== Cricetulus griseus Craniofacial development protein 1 (I79_018423) ==

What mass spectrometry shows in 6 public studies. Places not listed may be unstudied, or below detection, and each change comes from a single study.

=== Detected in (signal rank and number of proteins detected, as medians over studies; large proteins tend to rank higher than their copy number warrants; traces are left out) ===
* CHO cells: #630 of 1100 (1 study)
* CHO-K1 cells: #1200 of 3700 (4 studies, 610 to 1300)
* CHO-K1GS cells: #2600 of 4700 (1 study)

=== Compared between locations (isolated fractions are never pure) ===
* small extracellular vesicles vs soluble host cell protein, late death phase — Cricetulus griseus CHO-K1 cells — quantified only in HCP late death (n=2)